# FBLN2 Fibulin 2 in Equus caballus [F6YCN2]

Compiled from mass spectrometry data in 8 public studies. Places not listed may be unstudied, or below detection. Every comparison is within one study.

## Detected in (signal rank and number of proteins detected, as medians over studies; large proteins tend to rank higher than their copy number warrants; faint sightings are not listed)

  myofibroblasts [rank 250 of 3200 (1 study)]
  superficial digital flexor tendon [rank 320 of 4600 (1 study)]
  deep digital flexor tendon [rank 300 of 3900 (1 study)]
  synovial fluid [rank 130 of 670 (1 study)]
  dental pulp [rank 270 of 880 (1 study)]
  common digital extensor tendon [rank 630 of 3800 (1 study)]
  right atrium [rank 1200 of 3900 (2 studies, 1000 to 1300)]
  articular cartilage [rank 1100 of 3000 (1 study)]
  left atrium [rank 1100 of 3100 (3 studies, 730 to 1900)]
  right ventricle [rank 1700 of 4600 (1 study)]
  left ventricle [rank 1700 of 3600 (2 studies, 1300 to 2000)]

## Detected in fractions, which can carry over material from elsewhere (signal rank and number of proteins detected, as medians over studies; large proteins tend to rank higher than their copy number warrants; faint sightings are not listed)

  myofibroblasts, culture medium [rank 30 of 610 (1 study)]
  co-culture, culture medium [rank 39 of 600 (1 study)]

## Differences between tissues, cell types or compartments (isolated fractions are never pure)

  Equus caballus; deep digital flexor tendon vs common digital extensor tendon: 2.5x higher (n=19)
  Equus caballus; superficial digital flexor tendon vs common digital extensor tendon: 2.7x higher (n=19)